**ENTH/VHS family protein (At5g10060), Arabidopsis thaliana [AT5G10060]**

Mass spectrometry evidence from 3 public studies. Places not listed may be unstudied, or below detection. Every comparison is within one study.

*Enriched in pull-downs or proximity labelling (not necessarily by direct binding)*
- anti-GFP pull-downs from nuclear extracts of induced inflorescences of Arabidopsis thaliana pSPL:SPL-GFP pAP1:AP1-GR ap1 cal plants at 9 days after induction vs nuclear extracts of induced inflorescences of Arabidopsis thaliana pSPL:SPL-GFP pAP1:AP1-GR ap1 cal plants at 9 days after induction; SPL-GFP anti-GFP pull-down vs input: 3.7x (n=4)
- streptavidin pull-downs from 10-day-old Arabidopsis thaliana seedlings; ACINUS-TurboID vs TurboID-YFP control: quantified only in ACINUS-TurboID (n=3)
- streptavidin pull-downs from 10-day-old Arabidopsis thaliana seedlings; ACINUSΔRSB-TurboID vs TurboID-YFP control: quantified only in ACINUS ΔRSB-TurboID (n=3)
- streptavidin pull-downs from biotin-treated Arabidopsis thaliana seedlings expressing TurboID fusions; RSB-TurboID pull-down vs YFP-TurboID control: quantified only in RSB-TD (n=3)